# Proteome of cultured human cells infected with Toxoplasma gondii (label-free) (rows 1–417 of 5007)

Cultured human cells were infected with the protozoan parasite Toxoplasma gondii and lysed whole. The sample therefore contains both host and parasite proteins. The parasite lives in a parasitophorous vacuole, and it secretes proteins from its rhoptries and dense granules into that vacuole and into the host cell.

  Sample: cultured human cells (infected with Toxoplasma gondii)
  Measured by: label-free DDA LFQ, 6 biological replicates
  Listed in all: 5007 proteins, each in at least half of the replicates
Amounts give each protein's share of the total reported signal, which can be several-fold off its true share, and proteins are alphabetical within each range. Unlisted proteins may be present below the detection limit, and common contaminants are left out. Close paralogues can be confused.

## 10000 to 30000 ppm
ACTG1 (Actin, cytoplasmic 2) [P63261]; ENO1 (Alpha-enolase) [P06733]; H2BC4 (Histone H2B type 1-C/E/F/G/I) [P62807]; H4C1 (Histone H4) [P62805]; HSPA8 (Heat shock cognate 71 kDa protein) [P11142]; HSPD1 (60 kDa heat shock protein, mitochondrial) [P10809].

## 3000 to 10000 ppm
ALDOA (Fructose-bisphosphate aldolase A) [P04075]; CKB (Creatine kinase B-type) [P12277]; EEF1A1/EEF1A1P5 (Elongation factor 1-alpha 1) [P68104]; EEF2 (Elongation factor 2) [P13639]; GAPDH (Glyceraldehyde-3-phosphate dehydrogenase) [P04406]; H1-2 (Histone H1.2) [P16403]; H2AC18/H2AC20 (Histone H2A type 2-A) [Q6FI13]; H2AX (Histone H2AX) [P16104]; H3C15 (Histone H3.2) [Q71DI3]; HNRNPA1/HNRNPA1L3 (Heterogeneous nuclear ribonucleoprotein A1) [P09651]; HNRNPA2B1 (Heterogeneous nuclear ribonucleoproteins A2/B1) [P22626]; HNRNPC (Heterogeneous nuclear ribonucleoproteins C1/C2) [P07910]; HNRNPK (Heterogeneous nuclear ribonucleoprotein K) [P61978]; HNRNPM (Heterogeneous nuclear ribonucleoprotein M) [P52272]; HNRNPU (Heterogeneous nuclear ribonucleoprotein U) [Q00839]; HSP90AA1 (Heat shock protein HSP 90-alpha) [P07900]; HSP90AB1 (Heat shock protein HSP 90-beta) [P08238]; HSPA1B/HSPA1A (Heat shock 70 kDa protein 1B) [P0DMV9]; HSPA5 (Endoplasmic reticulum chaperone BiP) [P11021]; HSPA9 (Stress-70 protein, mitochondrial) [P38646]; MDH2 (Malate dehydrogenase, mitochondrial) [P40926]; NCL (Nucleolin) [P19338]; NME2 (Nucleoside diphosphate kinase B) [P22392]; NONO (Non-POU domain-containing octamer-binding protein) [Q15233]; NPM1 (Nucleophosmin) [P06748]; PARP1 (Poly [ADP-ribose] polymerase 1) [P09874]; PKM (Pyruvate kinase PKM) [P14618]; PPIA (Peptidyl-prolyl cis-trans isomerase A) [P62937]; PRDX1 (Peroxiredoxin-1) [Q06830].
RPL4 (Large ribosomal subunit protein uL4) [P36578]; RPS4X (Small ribosomal subunit protein eS4, X isoform) [P62701]; SERBP1 (SERPINE1 mRNA-binding protein 1) [Q8NC51]; SFPQ (Splicing factor, proline- and glutamine-rich) [P23246]; TPI1 (Triosephosphate isomerase) [P60174]; TUBA1B/TUBA4A (Tubulin alpha-1B chain) [P68363]; TUBB4B (Tubulin beta-4B chain) [P68371]; VIM (Vimentin) [P08670].

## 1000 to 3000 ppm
ACLY (ATP-citrate synthase) [P53396]; ACTC1/ACTA1/ACTG2/… (Actin, alpha cardiac muscle 1) [P68032]; ACTN4 (Alpha-actinin-4) [O43707]; ATP5F1A (ATP synthase F(1) complex subunit alpha, mitochondrial) [P25705]; ATP5F1B (ATP synthase F(1) complex subunit beta, mitochondrial) [P06576]; CANX (Calnexin) [P27824]; CCT2 (T-complex protein 1 subunit beta) [P78371]; CCT3 (T-complex protein 1 subunit gamma) [P49368]; CCT4 (T-complex protein 1 subunit delta) [P50991]; CCT5 (T-complex protein 1 subunit epsilon) [P48643]; CCT6A (T-complex protein 1 subunit zeta) [P40227]; CCT7 (T-complex protein 1 subunit eta) [Q99832]; CCT8 (T-complex protein 1 subunit theta) [P50990]; CFL1 (Cofilin-1) [P23528]; CLTC (Clathrin heavy chain 1) [Q00610]; CSE1L (Exportin-2) [P55060]; DDX21 (Nucleolar RNA helicase 2) [Q9NR30]; DDX39B (Spliceosome RNA helicase DDX39B) [Q13838]; DDX3X (ATP-dependent RNA helicase DDX3X) [O00571]; DDX5 (Probable ATP-dependent RNA helicase DDX5) [P17844]; DHX9 (ATP-dependent RNA helicase A) [Q08211]; DPYSL5 (Dihydropyrimidinase-related protein 5) [Q9BPU6]; EEF1B2 (Elongation factor 1-beta) [P24534]; EEF1G (Elongation factor 1-gamma) [P26641]; EIF3A (Eukaryotic translation initiation factor 3 subunit A) [Q14152]; EIF4A1 (Eukaryotic initiation factor 4A-I) [P60842].
EIF5A/EIF5AL1 (Eukaryotic translation initiation factor 5A-1) [P63241]; EPRS1 (Bifunctional glutamate/proline--tRNA ligase) [P07814]; FASN (Fatty acid synthase) [P49327]; FLNA (Filamin-A) [P21333]; GART (Trifunctional purine biosynthetic protein adenosine-3) [P22102]; GPI (Glucose-6-phosphate isomerase) [P06744]; H2BC21 (Histone H2B type 2-E) [Q16778]; HMGB1/HMGB1P1 (High mobility group protein B1) [P09429]; HNRNPA3 (Heterogeneous nuclear ribonucleoprotein A3) [P51991]; HNRNPAB (Heterogeneous nuclear ribonucleoprotein A/B) [D6R9P3]; HNRNPD (Heterogeneous nuclear ribonucleoprotein D0) [Q14103]; HNRNPH1 (Heterogeneous nuclear ribonucleoprotein H) [P31943]; HNRNPL (Heterogeneous nuclear ribonucleoprotein L) [P14866]; HSP90B1 (Endoplasmin) [P14625]; HSPA4 (Heat shock 70 kDa protein 4) [P34932]; HSPE1 (10 kDa heat shock protein, mitochondrial) [P61604]; IGF2BP1 (Insulin-like growth factor 2 mRNA-binding protein 1) [Q9NZI8]; ILF3 (Interleukin enhancer-binding factor 3) [Q12906]; KHDRBS1 (KH domain-containing, RNA-binding, signal transduction-associated protein 1) [Q07666]; KHSRP (Far upstream element-binding protein 2) [Q92945]; KPNB1 (Importin subunit beta-1) [Q14974]; LDHA (L-lactate dehydrogenase A chain) [P00338]; LDHB (L-lactate dehydrogenase B chain) [P07195]; LMNB1 (Lamin-B1) [P20700]; LRPPRC (Leucine-rich PPR motif-containing protein, mitochondrial) [P42704]; MATR3 (Matrin-3) [P43243].
MTHFD1 (C-1-tetrahydrofolate synthase, cytoplasmic) [P11586]; MYH9 (Myosin-9) [P35579]; NOLC1 (Nucleolar and coiled-body phosphoprotein 1) [Q14978]; P4HB (Protein disulfide-isomerase) [P07237]; PA2G4 (Proliferation-associated protein 2G4) [Q9UQ80]; PABPC1 (Polyadenylate-binding protein 1) [P11940]; PAICS (Bifunctional phosphoribosylaminoimidazole carboxylase/phosphoribosylaminoimidazole succinocarboxamide synthetase) [P22234]; PDIA3 (Protein disulfide-isomerase A3) [P30101]; PDIA4 (Protein disulfide-isomerase A4) [P13667]; PFN1 (Profilin-1) [P07737]; PGAM1 (Phosphoglycerate mutase 1) [P18669]; PGK1 (Phosphoglycerate kinase 1) [P00558]; PHB1 (Prohibitin 1) [P35232]; PHB2 (Prohibitin-2) [Q99623]; PHGDH (D-3-phosphoglycerate dehydrogenase) [O43175]; PLS3 (Plastin-3) [P13797]; PRDX6 (Peroxiredoxin-6) [P30041]; PTBP1 (Polypyrimidine tract-binding protein 1) [P26599]; PTMA (Prothymosin alpha) [P06454]; RACK1 (Small ribosomal subunit protein RACK1) [P63244]; RAN (GTP-binding nuclear protein Ran) [P62826]; RANBP1 (Ran-specific GTPase-activating protein) [P43487]; RBM3 (RNA-binding protein 3) [P98179]; RBMX (RNA-binding motif protein, X chromosome) [P38159]; RPL10 (Large ribosomal subunit protein uL16) [P27635]; RPL10A (Large ribosomal subunit protein uL1) [P62906].
RPL11 (Large ribosomal subunit protein uL5) [P62913]; RPL12 (Large ribosomal subunit protein uL11) [P30050]; RPL13 (Large ribosomal subunit protein eL13) [P26373]; RPL13A (Large ribosomal subunit protein uL13) [P40429]; RPL14 (Large ribosomal subunit protein eL14) [P50914]; RPL15 (Large ribosomal subunit protein eL15) [P61313]; RPL17 (Large ribosomal subunit protein uL22) [P18621]; RPL18 (Large ribosomal subunit protein eL18) [Q07020]; RPL18A (Large ribosomal subunit protein eL20) [Q02543]; RPL19 (Large ribosomal subunit protein eL19) [P84098]; RPL21 (Large ribosomal subunit protein eL21) [P46778]; RPL22 (Large ribosomal subunit protein eL22) [P35268]; RPL23 (Large ribosomal subunit protein uL14) [P62829]; RPL23A (Large ribosomal subunit protein uL23) [P62750]; RPL26 (Large ribosomal subunit protein uL24) [P61254]; RPL27 (Large ribosomal subunit protein eL27) [P61353]; RPL27A (Large ribosomal subunit protein uL15) [P46776]; RPL28 (Large ribosomal subunit protein eL28) [P46779]; RPL3 (Large ribosomal subunit protein uL3) [P39023]; RPL30 (Large ribosomal subunit protein eL30) [P62888]; RPL31 (Large ribosomal subunit protein eL31) [P62899]; RPL32 (Large ribosomal subunit protein eL32) [P62910]; RPL35A (Large ribosomal subunit protein eL33) [P18077]; RPL5 (Large ribosomal subunit protein uL18) [P46777]; RPL6 (Large ribosomal subunit protein eL6) [Q02878]; RPL7 (Large ribosomal subunit protein uL30) [P18124].
RPL7A (Large ribosomal subunit protein eL8) [P62424]; RPL8 (Large ribosomal subunit protein uL2) [P62917]; RPL9 (Large ribosomal subunit protein uL6) [P32969]; RPLP2 (Large ribosomal subunit protein P2) [P05387]; RPS10 (Small ribosomal subunit protein eS10) [P46783]; RPS11 (Small ribosomal subunit protein uS17) [P62280]; RPS13 (Small ribosomal subunit protein uS15) [P62277]; RPS14 (Small ribosomal subunit protein uS11) [P62263]; RPS16 (Small ribosomal subunit protein uS9) [P62249]; RPS17 (Small ribosomal subunit protein eS17) [P08708]; RPS18 (Small ribosomal subunit protein uS13) [P62269]; RPS19 (Small ribosomal subunit protein eS19) [P39019]; RPS2 (Small ribosomal subunit protein uS5) [P15880]; RPS20 (Small ribosomal subunit protein uS10) [P60866]; RPS23 (Small ribosomal subunit protein uS12) [P62266]; RPS25 (Small ribosomal subunit protein eS25) [P62851]; RPS3 (Small ribosomal subunit protein uS3) [P23396]; RPS3A (Small ribosomal subunit protein eS1) [P61247]; RPS5 (Small ribosomal subunit protein uS7) [P46782]; RPS6 (Small ribosomal subunit protein eS6) [P62753]; RPS7 (Small ribosomal subunit protein eS7) [P62081]; RPS8 (Small ribosomal subunit protein eS8) [P62241]; RPS9 (Small ribosomal subunit protein uS4) [P46781]; RPSA (Small ribosomal subunit protein uS2) [P08865]; RSL1D1 (Ribosomal L1 domain-containing protein 1) [O76021]; SET (Protein SET) [Q01105].
SLC25A6 (ADP/ATP translocase 3) [P12236]; SND1 (Staphylococcal nuclease domain-containing protein 1) [Q7KZF4]; SOD1 (Superoxide dismutase [Cu-Zn]) [P00441]; SRSF1 (Serine/arginine-rich splicing factor 1) [Q07955]; SRSF3 (Serine/arginine-rich splicing factor 3) [P84103]; SSB (Lupus La protein) [P05455]; SSBP1 (Single-stranded DNA-binding protein, mitochondrial) [Q04837]; STIP1 (Stress-induced-phosphoprotein 1) [P31948]; SYNCRIP (Heterogeneous nuclear ribonucleoprotein Q) [O60506]; TCP1 (T-complex protein 1 subunit alpha) [P17987]; TGGT1_233460 (SAG-related sequence SRS29B) [A0A125YG48] from Toxoplasma gondii; TGGT1_273760 (Heat shock protein HSP70) [A0A125YP12] from Toxoplasma gondii; TGGT1_286450 (Dense granule protein GRA5) [A0A125YQQ2] from Toxoplasma gondii; TGGT1_294800A (Elongation factor 1-alpha) [S7UIZ8] from Toxoplasma gondii; TGGT1_308090 (Rhoptry protein ROP5) [A0A125YX85] from Toxoplasma gondii; TKT (Transketolase) [P29401]; TPM3 (Tropomyosin 3) [A0A087WWU8]; TPR (Nucleoprotein TPR) [P12270]; TRIM28 (Transcription intermediary factor 1-beta) [Q13263]; TUBB (Tubulin beta chain) [P07437]; TUFM (Elongation factor Tu, mitochondrial) [P49411]; UBA1 (Ubiquitin-like modifier-activating enzyme 1) [P22314]; VCP (Transitional endoplasmic reticulum ATPase) [P55072]; VDAC1 (Non-selective voltage-gated ion channel VDAC1) [P21796]; XRCC5 (X-ray repair cross-complementing protein 5) [P13010]; XRCC6 (X-ray repair cross-complementing protein 6) [P12956].
YARS1 (Tyrosine--tRNA ligase, cytoplasmic) [P54577]; YBX1 (Y-box-binding protein 1) [P67809]; YWHAE (14-3-3 protein epsilon) [P62258]; YWHAZ (14-3-3 protein zeta/delta) [P63104].

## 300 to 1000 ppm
ACAT1 (Acetyl-CoA acetyltransferase, mitochondrial) [P24752]; AHCY (Adenosylhomocysteinase) [P23526]; AIFM1 (Apoptosis-inducing factor 1, mitochondrial) [O95831]; AK2 (Adenylate kinase 2, mitochondrial) [P54819]; ALDH18A1 (Delta-1-pyrroline-5-carboxylate synthase) [P54886]; ALYREF (Aly/REF export factor) [E9PB61]; ANP32A (Acidic leucine-rich nuclear phosphoprotein 32 family member A) [P39687]; ANXA2/ANXA2P2 (Annexin A2) [P07355]; ATAD3A (ATPase family AAA domain-containing protein 3A) [Q9NVI7]; ATIC (Bifunctional purine biosynthesis protein ATIC) [P31939]; ATP1A1 (Sodium/potassium-transporting ATPase subunit alpha-1) [P05023]; ATP5PO (ATP synthase peripheral stalk subunit OSCP, mitochondrial) [P48047]; B4DLN1 (Mitochondrial dicarboxylate carrier).
BCLAF1 (Bcl-2-associated transcription factor 1) [Q9NYF8]; BTF3 (Transcription factor BTF3) [P20290]; CA2 (Carbonic anhydrase 2) [P00918]; CACYBP (Calcyclin-binding protein) [Q9HB71]; CALM3/CALM2/CALM1 (Calmodulin-3) [P0DP25]; CALR (Calreticulin) [P27797]; CBX3 (Chromobox protein homolog 3) [Q13185]; CFL2 (Cofilin-2) [Q9Y281]; CHD4 (Chromodomain-helicase-DNA-binding protein 4) [Q14839]; COX4I1 (Cytochrome c oxidase subunit 4 isoform 1, mitochondrial) [P13073]; CSDE1 (Cold shock domain-containing protein E1) [O75534]; DDX1 (ATP-dependent RNA helicase DDX1) [Q92499]; DDX17 (Probable ATP-dependent RNA helicase DDX17) [Q92841].
DLD (Dihydrolipoyl dehydrogenase, mitochondrial) [P09622]; DNAJA1 (DnaJ homolog subfamily A member 1) [P31689]; DNAJC8 (DnaJ homolog subfamily C member 8) [O75937]; DYNC1H1 (Cytoplasmic dynein 1 heavy chain 1) [Q14204]; EEF1D (Elongation factor 1-delta) [E9PRY8]; EFTUD2 (116 kDa U5 small nuclear ribonucleoprotein component) [Q15029]; EIF1AX/EIF1AY (Eukaryotic translation initiation factor 1A, X-chromosomal) [P47813]; EIF2S3/EIF2S3B (Eukaryotic translation initiation factor 2 subunit 3) [P41091]; EIF3C/EIF3CL (Eukaryotic translation initiation factor 3 subunit C) [Q99613]; EIF3I (Eukaryotic translation initiation factor 3 subunit I) [Q13347]; EIF4A3 (Eukaryotic initiation factor 4A-III) [P38919]; EIF4B (Eukaryotic translation initiation factor 4B) [P23588]; EIF4G1 (Eukaryotic translation initiation factor 4 gamma 1) [E9PGM1].
EIF4H (Eukaryotic translation initiation factor 4H) [Q15056]; ELAVL1 (ELAV-like protein 1) [Q15717]; ERH (Enhancer of rudimentary homolog) [P84090]; EZR (Ezrin) [P15311]; FBL (rRNA 2'-O-methyltransferase fibrillarin) [P22087]; FKBP3 (Peptidyl-prolyl cis-trans isomerase FKBP3) [Q00688]; FKBP4 (Peptidyl-prolyl cis-trans isomerase FKBP4) [Q02790]; FLNB (Filamin-B) [O75369]; FUBP1 (Far upstream element-binding protein 1) [Q96AE4]; FUS (RNA-binding protein FUS) [P35637]; G3BP1 (Ras GTPase-activating protein-binding protein 1) [Q13283]; GANAB (Neutral alpha-glucosidase AB) [Q14697]; GDI2 (Rab GDP dissociation inhibitor beta) [P50395].
GLO1 (Lactoylglutathione lyase) [Q04760]; GMPS (GMP synthase [glutamine-hydrolyzing]) [P49915]; GNL3 (Guanine nucleotide-binding protein-like 3) [Q9BVP2]; GOT2 (Aspartate aminotransferase, mitochondrial) [P00505]; GSTP1 (Glutathione S-transferase P) [P09211]; H1-3 (Histone H1.3) [P16402]; H1-4 (Histone H1.4) [P10412]; H2AC6 (Histone H2A type 1-C) [Q93077]; H2AZ2/H2AZ1 (Histone H2A.V) [Q71UI9]; H3-7 (Histone H3-7) [Q5TEC6]; HADHA (Trifunctional enzyme subunit alpha, mitochondrial) [P40939]; HADHB (Trifunctional enzyme subunit beta, mitochondrial) [P55084]; HDLBP (Vigilin) [Q00341].
HINT1 (Adenosine 5'-monophosphoramidase HINT1) [P49773]; HMGB2 (High mobility group protein B2) [P26583]; HNRNPA0 (Heterogeneous nuclear ribonucleoprotein A0) [Q13151]; HNRNPDL (Heterogeneous nuclear ribonucleoprotein D-like) [O14979]; HNRNPF (Heterogeneous nuclear ribonucleoprotein F) [P52597]; HNRNPH3 (Heterogeneous nuclear ribonucleoprotein H3) [P31942]; HNRNPR (Heterogeneous nuclear ribonucleoprotein R) [O43390]; HSD17B10 (3-hydroxyacyl-CoA dehydrogenase type-2) [Q99714]; HSPA6 (Heat shock 70 kDa protein 6) [P17066]; HSPH1 (Heat shock protein 105 kDa) [Q92598]; IMMT (MICOS complex subunit MIC60) [Q16891]; IMPDH2 (Inosine-5'-monophosphate dehydrogenase 2) [P12268]; IRS4 (Insulin receptor substrate 4) [O14654].
KPNA2 (Importin subunit alpha-1) [P52292]; LAP3 (Cytosol aminopeptidase) [P28838]; LMNB2 (Lamin-B2) [Q03252]; LRRC59 (Leucine-rich repeat-containing protein 59) [Q96AG4]; LUC7L2 (Luc7-like protein) [A0A0A6YYJ8]; MACROH2A1 (Core histone macro-H2A.1) [O75367]; MAT2A (S-adenosylmethionine synthase isoform type-2) [P31153]; MCM2 (DNA replication licensing factor MCM2) [P49736]; MCM3 (DNA replication licensing factor MCM3) [P25205]; MCM4 (DNA replication licensing factor MCM4) [P33991]; MCM6 (DNA replication licensing factor MCM6) [Q14566]; MCM7 (DNA replication licensing factor MCM7) [P33993]; MDH1 (Malate dehydrogenase, cytoplasmic) [P40925].
MIF (Macrophage migration inhibitory factor) [P14174]; MKI67 (Proliferation marker protein Ki-67) [P46013]; MSN (Moesin) [P26038]; MYBBP1A (Myb-binding protein 1A) [Q9BQG0]; MYH10 (Myosin-10) [P35580]; NACA (Nascent polypeptide-associated complex subunit alpha) [Q13765]; NAP1L1 (Nucleosome assembly protein 1-like 1) [P55209]; NASP (Nuclear autoantigenic sperm protein) [P49321]; NOP2 (28S rRNA (cytosine(4447)-C(5))-methyltransferase) [P46087]; NOP56 (Nucleolar protein 56) [O00567]; NUDC (Nuclear migration protein nudC) [Q9Y266]; NUMA1 (Nuclear mitotic apparatus protein 1) [Q14980]; OAT (Ornithine aminotransferase, mitochondrial) [P04181].
PARK7 (Parkinson disease protein 7) [Q99497]; PCBP1 (Poly(rC)-binding protein 1) [Q15365]; PCBP2 (Poly(rC) binding protein 2) [F8VZX2]; PCNA (Proliferating cell nuclear antigen) [P12004]; PDCD5 (Programmed cell death protein 5) [O14737]; PDCD6IP (Programmed cell death 6-interacting protein) [Q8WUM4]; PDIA6 (Protein disulfide-isomerase A6) [Q15084]; PEBP1 (Phosphatidylethanolamine-binding protein 1) [P30086]; PFAS (Phosphoribosylformylglycinamidine synthase) [O15067]; PGRMC1 (Membrane-associated progesterone receptor component 1) [O00264]; PPA1 (Inorganic pyrophosphatase) [Q15181]; PPIB (Peptidyl-prolyl cis-trans isomerase B) [P23284]; PPP2R1A (Serine/threonine-protein phosphatase 2A 65 kDa regulatory subunit A alpha isoform) [P30153].
PRDX2 (Peroxiredoxin-2) [P32119]; PRDX3 (Thioredoxin-dependent peroxide reductase, mitochondrial) [P30048]; PRDX4 (Peroxiredoxin-4) [Q13162]; PRKCSH (Glucosidase 2 subunit beta) [P14314]; PRKDC (DNA-dependent protein kinase catalytic subunit) [P78527]; PRPF19 (Pre-mRNA-processing factor 19) [Q9UMS4]; PSAT1 (Phosphoserine aminotransferase) [Q9Y617]; PSMA1 (Proteasome subunit alpha type-1) [P25786]; PSMA6 (Proteasome subunit alpha type-6) [P60900]; PSMA7 (Proteasome subunit alpha type-7) [O14818]; PSMC5 (26S proteasome regulatory subunit 8) [P62195]; PSMD11 (26S proteasome non-ATPase regulatory subunit 11) [O00231]; PTGES3 (Prostaglandin E synthase 3) [Q15185].
RANGAP1 (Ran GTPase-activating protein 1) [P46060]; RBBP4 (Histone-binding protein RBBP4) [Q09028]; RBBP7 (Histone-binding protein RBBP7) [Q16576]; RBM14 (RNA-binding protein 14) [Q96PK6]; RCC1 (Regulator of chromosome condensation) [P18754]; RCC2 (Protein RCC2) [Q9P258]; RPL24 (Large ribosomal subunit protein eL24) [P83731]; RPL29 (Large ribosomal subunit protein eL29) [P47914]; RPL34 (Large ribosomal subunit protein eL34) [P49207]; RPL35 (Large ribosomal subunit protein uL29) [P42766]; RPL37A (Large ribosomal subunit protein eL43) [P61513]; RPL38 (Large ribosomal subunit protein eL38) [P63173]; RPLP0 (Large ribosomal subunit protein uL10) [P05388].
RPLP1 (Large ribosomal subunit protein P1) [P05386]; RPN1 (Dolichyl-diphosphooligosaccharide--protein glycosyltransferase subunit 1) [P04843]; RPS12 (Small ribosomal subunit protein eS12) [P25398]; RPS15 (Small ribosomal subunit protein uS19) [P62841]; RPS15A (Small ribosomal subunit protein uS8) [P62244]; RPS21 (Small ribosomal subunit protein eS21) [P63220]; RPS24 (Small ribosomal subunit protein eS24) [P62847]; RPS26/RPS26P11 (Small ribosomal subunit protein eS26) [P62854]; RPS27 (Small ribosomal subunit protein eS27) [P42677]; RPS27A (Ubiquitin-ribosomal protein eS31 fusion protein) [P62979]; RPS28 (Small ribosomal subunit protein eS28) [P62857]; RPS29 (Small ribosomal subunit protein uS14) [P62273]; RTCB (RNA-splicing ligase RtcB homolog) [Q9Y3I0].
RUVBL1 (RuvB-like 1) [Q9Y265]; RUVBL2 (RuvB-like 2) [Q9Y230]; SAFB2 (Scaffold attachment factor B2) [Q14151]; SF3A1 (Splicing factor 3A subunit 1) [Q15459]; SF3A3 (Splicing factor 3A subunit 3) [Q12874]; SF3B1 (Splicing factor 3B subunit 1) [O75533]; SF3B2 (Splicing factor 3B subunit 2) [Q13435]; SHMT2 (Serine hydroxymethyltransferase, mitochondrial) [P34897]; SLC25A5 (ADP/ATP translocase 2) [P05141]; SMC1A (Structural maintenance of chromosomes protein 1A) [Q14683]; SMC3 (Structural maintenance of chromosomes protein 3) [Q9UQE7]; SNRNP70 (U1 small nuclear ribonucleoprotein 70 kDa) [P08621]; SNRPB/SNRPN (Small nuclear ribonucleoprotein-associated proteins B and B') [P14678].
SNRPD2 (Small nuclear ribonucleoprotein Sm D2) [P62316]; SNRPD3 (Small nuclear ribonucleoprotein Sm D3) [P62318]; SPTAN1 (Spectrin alpha chain, non-erythrocytic 1) [Q13813]; SPTBN1 (Spectrin beta chain, non-erythrocytic 1) [Q01082]; SRRM2 (Serine/arginine repetitive matrix protein 2) [Q9UQ35]; SRSF2 (Serine/arginine-rich splicing factor 2) [Q01130]; SRSF6 (Serine/arginine-rich splicing factor 6) [Q13247]; SRSF9 (Serine/arginine-rich splicing factor 9) [Q13242]; ST13/ST13P5 (Hsc70-interacting protein) [P50502]; STMN1 (Stathmin) [P16949]; SUPT16H (FACT complex subunit SPT16) [Q9Y5B9]; TAGLN2 (Transgelin-2) [P37802]; TBCA (Tubulin-specific chaperone A) [O75347].
TFAM (Transcription factor A, mitochondrial) [Q00059]; TGGT1_203310 (Dense granule protein GRA7) [A0A125YVB8] from Toxoplasma gondii; TGGT1_205470 (Putative translation elongation factor 2 family protein) [A0A125YJ59] from Toxoplasma gondii; TGGT1_209030 (Actin ACT1) [A0A125YH17] from Toxoplasma gondii; TGGT1_211680 (Protein disulfide-isomerase) [A0A125YQI9] from Toxoplasma gondii; TGGT1_214080 (Toxofilin) [A0A125YQJ5] from Toxoplasma gondii; TGGT1_227620 (Dense granule protein GRA2) [S7UXS8] from Toxoplasma gondii; TGGT1_228000 (Putative splicing factor 3A subunit 2) [A0A125YVA9] from Toxoplasma gondii; TGGT1_232350 (L-lactate dehydrogenase) [A0A125YWC8] from Toxoplasma gondii; TGGT1_236040 (Fructose-bisphosphate aldolase) [A0A125YGE5] from Toxoplasma gondii; TGGT1_244560 (Putative heat shock protein 90) [S7VTT7] from Toxoplasma gondii; TGGT1_270250 (Dense granule protein GRA1) [A0A125YRV6] from Toxoplasma gondii; TGGT1_271050 (SAG-related sequence SRS34A) [A0A125YVU5] from Toxoplasma gondii.
TGGT1_277270 (NTPase II) [S7UGK0] from Toxoplasma gondii; TGGT1_288380 (Heat shock protein HSP90) [A0A125YVB6] from Toxoplasma gondii; TGGT1_288650 (Dense granule protein GRA12) [S7VY87] from Toxoplasma gondii; TGGT1_289690 (Glyceraldehyde-3-phosphate dehydrogenase) [S7UQ54] from Toxoplasma gondii; TGGT1_309590 (Rhoptry protein ROP1) [S7W7R3] from Toxoplasma gondii; TGGT1_311720 (Chaperonin protein BiP) [A0A125YJG4] from Toxoplasma gondii; THRAP3 (Thyroid hormone receptor-associated protein 3) [Q9Y2W1]; TLN1 (Talin-1) [Q9Y490]; TMPO (Lamina-associated polypeptide 2, isoform alpha) [P42166]; TMSB10 (Thymosin beta-10) [P63313]; TOP1 (DNA topoisomerase 1) [P11387]; TRA2B (Transformer-2 protein homolog beta) [P62995]; TRAP1 (Heat shock protein 75 kDa, mitochondrial) [Q12931].
TXN (Thioredoxin) [P10599]; UCHL1 (Ubiquitin carboxyl-terminal hydrolase isozyme L1) [P09936]; UQCRC1 (Cytochrome b-c1 complex subunit 1, mitochondrial) [P31930]; VDAC2 (Non-selective voltage-gated ion channel VDAC2) [P45880]; YWHAB (14-3-3 protein beta/alpha) [P31946]; YWHAQ (14-3-3 protein theta) [P27348].

Host proteins dominate the most abundant ranks, led by histones, actin, HSPD1 and glycolytic enzymes. Parasite proteins such as ribosomal protein RPL13A and the rhoptry protein ROP5 appear further down.